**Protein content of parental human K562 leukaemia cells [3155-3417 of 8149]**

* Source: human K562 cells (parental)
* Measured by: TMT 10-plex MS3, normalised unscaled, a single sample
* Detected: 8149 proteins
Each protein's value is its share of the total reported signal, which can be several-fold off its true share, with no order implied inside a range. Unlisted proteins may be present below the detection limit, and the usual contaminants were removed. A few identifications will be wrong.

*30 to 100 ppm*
Gene,Description
ABHD10,"Palmitoyl-protein thioesterase ABHD10, mitochondrial"
ACADS,"Short-chain specific acyl-CoA dehydrogenase, mitochondrial"
ACBD5,Acyl-CoA-binding domain-containing protein 5
ACTR10,Actin-related protein 10
ACYP1,Acylphosphatase-1
AGFG1,Arf-GAP domain and FG repeat-containing protein 1
AK4,"Adenylate kinase 4, mitochondrial"
AMOTL1,Angiomotin-like protein 1
APOL2,Apolipoprotein L2
APPL1,DCC-interacting protein 13-alpha
ARAF,Serine/threonine-protein kinase A-Raf
ARPC3,Actin-related protein 2/3 complex subunit 3
ASF1A,Histone chaperone ASF1A
ASPSCR1,Tether containing UBX domain for GLUT4
ATG2B,Autophagy-related protein 2 homolog B
ATG4B,Cysteine protease ATG4B
ATG9A,Autophagy-related protein 9A
ATP5F1D,"ATP synthase F(1) complex subunit delta, mitochondrial"
ATP6V0A2,V-type proton ATPase 116 kDa subunit a 2
ATP6V1G1,V-type proton ATPase subunit G 1
ATPAF1,ATP synthase mitochondrial F1 complex assembly factor 1
AUP1,Lipid droplet-regulating VLDL assembly factor AUP1
BACH1,Transcription regulator protein BACH1
BCAP29,B-cell receptor-associated protein 29
BCOR,BCL-6 corepressor
BSDC1,BSD domain-containing protein 1
C11orf54,Ester hydrolase C11orf54
CARD11,Caspase recruitment domain-containing protein 11
CBX8,Chromobox protein homolog 8
CCDC91,Coiled-coil domain-containing protein 91
CD55,Complement decay-accelerating factor
CDAN1,Codanin-1
CDK13,Cyclin-dependent kinase 13
CELF2,CUGBP Elav-like family member 2
CENPU,Centromere protein U
CEP152,Centrosomal protein of 152 kDa
CEP44,Centrosomal protein of 44 kDa
CHD9,Chromodomain-helicase-DNA-binding protein 9
CHEK1,Serine/threonine-protein kinase Chk1
CIAO1,Probable cytosolic iron-sulfur protein assembly protein CIAO1
CLCN3,H(+)/Cl(-) exchange transporter 3
CLPP,"ATP-dependent Clp protease proteolytic subunit, mitochondrial"
CLPTM1,Putative lipid scramblase CLPTM1
CNOT9,CCR4-NOT transcription complex subunit 9
COA6,Cytochrome c oxidase assembly factor 6 homolog
COG8,Conserved oligomeric Golgi complex subunit 8
CPNE1,Copine-1
CSTF2,Cleavage stimulation factor subunit 2
CTSA,Lysosomal protective protein
CXXC1,CXXC-type zinc finger protein 1
CYB5B,Cytochrome b5 type B
DCP1A,mRNA-decapping enzyme 1A
DDHD2,Triacylglycerol hydrolase DDHD2
DDX49,Probable ATP-dependent RNA helicase DDX49
DGCR8,Microprocessor complex subunit DGCR8
DHODH,"Dihydroorotate dehydrogenase (quinone), mitochondrial"
DHRS11,Dehydrogenase/reductase SDR family member 11
DIS3L,DIS3-like exonuclease 1
DOHH,Deoxyhypusine hydroxylase
DOK3,Docking protein 3
EFR3A,Protein EFR3 homolog A
EGLN1,Egl nine homolog 1
EHHADH,Peroxisomal bifunctional enzyme
ELL,RNA polymerase II elongation factor ELL
ELMSAN1,ELM2 and Myb/SANT domain containing 1
ENOPH1,Enolase-phosphatase E1
EPHX1,Epoxide hydrolase 1
ERCC4,DNA repair endonuclease XPF
ERCC5,DNA excision repair protein ERCC-5
ERI3,ERI1 exoribonuclease 3
ERLEC1,Endoplasmic reticulum lectin 1
ESPL1,Separin
EYA3,Protein phosphatase EYA3
FAM98A,Protein FAM98A
FAR1,Fatty acyl-CoA reductase 1
FKBPL,FK506-binding protein-like
FUNDC2,FUN14 domain-containing protein 2
GAB2,GRB2-associated-binding protein 2
GALNT1,Polypeptide N-acetylgalactosaminyltransferase 1
GCDH,"Glutaryl-CoA dehydrogenase, mitochondrial"
GFM2,"Ribosome-releasing factor 2, mitochondrial"
GIGYF1,GRB10-interacting GYF protein 1
GMFG,Glia maturation factor gamma
GMPR2,GMP reductase 2
GNAI3,Guanine nucleotide-binding protein G(i) subunit alpha-3
GOLPH3L,Golgi phosphoprotein 3-like
GPRIN1,G protein-regulated inducer of neurite outgrowth 1
GRK6,G protein-coupled receptor kinase 6
GRWD1,Glutamate-rich WD repeat-containing protein 1
GSTM2,Glutathione S-transferase Mu 2
GTF2B,Transcription initiation factor IIB
HARS2,"Histidine--tRNA ligase, mitochondrial"
HAUS5,HAUS augmin-like complex subunit 5
HDAC7,Histone deacetylase 7
HECTD3,E3 ubiquitin-protein ligase HECTD3
HEPH,Hephaestin
HINT3,Adenosine 5'-monophosphoramidase HINT3
HIST1H3B,histone cluster 1 H3 family member b
HLCS,Biotin--protein ligase
HSF1,Heat shock factor protein 1
ILVBL,2-hydroxyacyl-CoA lyase 2
INPP4A,Inositol polyphosphate-4-phosphatase type I A
IREB2,Iron-responsive element-binding protein 2
IRF2BPL,Probable E3 ubiquitin-protein ligase IRF2BPL
ITCH,E3 ubiquitin-protein ligase Itchy homolog
KDELC2,KDEL motif containing 2
KDM5A,Lysine-specific demethylase 5A
KDM6A,Lysine-specific demethylase 6A
KEAP1,Kelch-like ECH-associated protein 1
KIF16B,Kinesin-like protein KIF16B
KNSTRN,Small kinetochore-associated protein
LIMK2,LIM domain kinase 2
LRPAP1,Alpha-2-macroglobulin receptor-associated protein
LRRC8A,Volume-regulated anion channel subunit LRRC8A
LRSAM1,E3 ubiquitin-protein ligase LRSAM1
LSM6,U6 snRNA-associated Sm-like protein LSm6
MACO1,Macoilin
MAGEC2,Melanoma-associated antigen C2
MAN2A1,Alpha-mannosidase 2
MAP1S,Microtubule-associated protein 1S
MAPKAPK3,MAP kinase-activated protein kinase 3
MARCKS,Myristoylated alanine-rich C-kinase substrate
MCU,"Calcium uniporter protein, mitochondrial"
MED13,Mediator of RNA polymerase II transcription subunit 13
MED27,Mediator of RNA polymerase II transcription subunit 27
METTL16,RNA N(6)-adenosine-methyltransferase METTL16
MICAL1,[F-actin]-monooxygenase MICAL1
MIER1,Mesoderm induction early response protein 1
MIS18A,Protein Mis18-alpha
MOSPD2,Motile sperm domain-containing protein 2
MRPL22,Large ribosomal subunit protein uL22m
MRPL3,Large ribosomal subunit protein uL3m
MRPL40,Large ribosomal subunit protein mL40
MRPL46,Large ribosomal subunit protein mL46
MRPL48,Large ribosomal subunit protein mL48
MRPL9,Large ribosomal subunit protein bL9m
MRPS23,Small ribosomal subunit protein mS23
MRPS28,Small ribosomal subunit protein bS1m
MTA3,Metastasis-associated protein MTA3
MTMR12,Myotubularin-related protein 12
MTMR14,"Phosphatidylinositol-3,5-bisphosphate 3-phosphatase MTMR14"
MYLK,"Myosin light chain kinase, smooth muscle"
NDRG2,Protein NDRG2
NDUFA13,NADH dehydrogenase [ubiquinone] 1 alpha subcomplex subunit 13
NDUFA7,NADH dehydrogenase [ubiquinone] 1 alpha subcomplex subunit 7
NDUFA8,NADH dehydrogenase [ubiquinone] 1 alpha subcomplex subunit 8
NEDD1,Protein NEDD1
NEPRO,Nucleolus and neural progenitor protein
NFYC,Nuclear transcription factor Y subunit gamma
NMT2,Glycylpeptide N-tetradecanoyltransferase 2
NOP53,Ribosome biogenesis protein NOP53
NSD1,"Histone-lysine N-methyltransferase, H3 lysine-36 specific"
NSD3,Histone-lysine N-methyltransferase NSD3
NUP35,Nucleoporin NUP35
OBSL1,Obscurin-like protein 1
OPTN,Optineurin
PAAF1,Proteasomal ATPase-associated factor 1
PCCA,"Propionyl-CoA carboxylase alpha chain, mitochondrial"
PCIF1,mRNA (2'-O-methyladenosine-N(6)-)-methyltransferase
PCTP,Phosphatidylcholine transfer protein
PDCL3,Phosducin-like protein 3
PDE12,"2',5'-phosphodiesterase 12"
PDXP,Chronophin
PEX19,Peroxisomal biogenesis factor 19
PHC2,Polyhomeotic-like protein 2
PHF5A,PHD finger-like domain-containing protein 5A
PIBF1,Progesterone-induced-blocking factor 1
PIGT,GPI-anchor transamidase component PIGT
PINX1,PIN2/TERF1-interacting telomerase inhibitor 1
PMS1,PMS1 protein homolog 1
PNISR,Arginine/serine-rich protein PNISR
POLR1C,DNA-directed RNA polymerases I and III subunit RPAC1
POLR2C,DNA-directed RNA polymerase II subunit RPB3
POLR2M,RNA polymerase II subunit M
POM121C,Nuclear envelope pore membrane protein POM 121C
PPP1CA,Serine/threonine-protein phosphatase PP1-alpha catalytic subunit
PRMT7,Protein arginine N-methyltransferase 7
PRPF38B,Pre-mRNA-splicing factor 38B
PSMF1,Proteasome inhibitor PI31 subunit
PTGR2,Prostaglandin reductase 2
PTPN7,Tyrosine-protein phosphatase non-receptor type 7
QSER1,Glutamine and serine-rich protein 1
RABGAP1L,RAB GTPase activating protein 1 like
RAD54L2,Helicase ARIP4
RALGAPB,Ral GTPase-activating protein subunit beta
RAP1B,Ras-related protein Rap-1b
RASA1,Ras GTPase-activating protein 1
RASA3,Ras GTPase-activating protein 3
RBM33,RNA-binding protein 33
REEP6,Receptor expression-enhancing protein 6
RFX5,DNA-binding protein RFX5
RHOT1,Mitochondrial Rho GTPase 1
RMND5A,E3 ubiquitin-protein transferase RMND5A
RNASEH2A,Ribonuclease H2 subunit A
RNASEH2B,Ribonuclease H2 subunit B
RNPS1,RNA-binding protein with serine-rich domain 1
RRAS2,Ras-related protein R-Ras2
RTF2,Replication termination factor 2
RTN3,Reticulon-3
SAR1B,Small COPII coat GTPase SAR1B
SDSL,Serine dehydratase-like
SELENOF,Selenoprotein F
SGO1,Shugoshin 1
SGPL1,Sphingosine-1-phosphate lyase 1
SH3GLB1,Endophilin-B1
SHMT1,"Serine hydroxymethyltransferase, cytosolic"
SKA3,Spindle and kinetochore-associated protein 3
SLC12A6,Solute carrier family 12 member 6
SLC1A4,Neutral amino acid transporter A
SLC25A20,Mitochondrial carnitine/acylcarnitine carrier protein
SLC38A1,Sodium-coupled neutral amino acid symporter 1
SLC39A7,Zinc transporter SLC39A7
SLC4A7,Sodium bicarbonate cotransporter 3
SLC7A5,Large neutral amino acids transporter small subunit 1
SNF8,Vacuolar-sorting protein SNF8
SOS1,Son of sevenless homolog 1
SQSTM1,Sequestosome-1
SRSF10,Serine/arginine-rich splicing factor 10
SSR3,Translocon-associated protein subunit gamma
SSSCA1,Sjogren syndrome/scleroderma autoantigen 1
SSU72,RNA polymerase II subunit A C-terminal domain phosphatase SSU72
STK24,Serine/threonine-protein kinase 24
SUMO2,Small ubiquitin-related modifier 2
SUOX,"Sulfite oxidase, mitochondrial"
SUV39H1,Histone-lysine N-methyltransferase SUV39H1
TAF7,Transcription initiation factor TFIID subunit 7
TBCB,Tubulin-folding cofactor B
TBCC,Tubulin-specific chaperone C
TDP2,Tyrosyl-DNA phosphodiesterase 2
TDRD3,Tudor domain-containing protein 3
TDRD7,Tudor domain-containing protein 7
TELO2,Telomere length regulation protein TEL2 homolog
TFCP2,Alpha-globin transcription factor CP2
TIA1,Cytotoxic granule associated RNA binding protein TIA1
TIMM13,Mitochondrial import inner membrane translocase subunit Tim13
TMCO1,Calcium load-activated calcium channel
TMED5,Transmembrane emp24 domain-containing protein 5
TMEM33,Transmembrane protein 33
TMEM87A,Transmembrane protein 87A
TNFAIP3,Tumor necrosis factor alpha-induced protein 3
TOP3A,DNA topoisomerase 3-alpha
TOX4,TOX high mobility group box family member 4
TRIM11,E3 ubiquitin-protein ligase TRIM11
TRIM27,Zinc finger protein RFP
TTC37,tetratricopeptide repeat domain 37
UBN1,Ubinuclein-1
UBP1,Upstream-binding protein 1
UFSP2,Ufm1-specific protease 2
UIMC1,BRCA1-A complex subunit RAP80
UNC13B,Protein unc-13 homolog B
UQCC2,Ubiquinol-cytochrome c reductase complex assembly factor 2
USE1,Vesicle transport protein USE1
USP4,Ubiquitin carboxyl-terminal hydrolase 4
VPS37B,Vacuolar protein sorting-associated protein 37B
WDFY1,WD repeat and FYVE domain-containing protein 1
WDR6,tRNA (34-2'-O)-methyltransferase regulator WDR6
WDR91,WD repeat-containing protein 91
ZC3H8,Zinc finger CCCH domain-containing protein 8
ZCCHC9,Zinc finger CCHC domain-containing protein 9
ZFYVE19,Abscission/NoCut checkpoint regulator
ZNF330,Zinc finger protein 330
ZNF592,Zinc finger protein 592
ZNF813,Zinc finger protein 813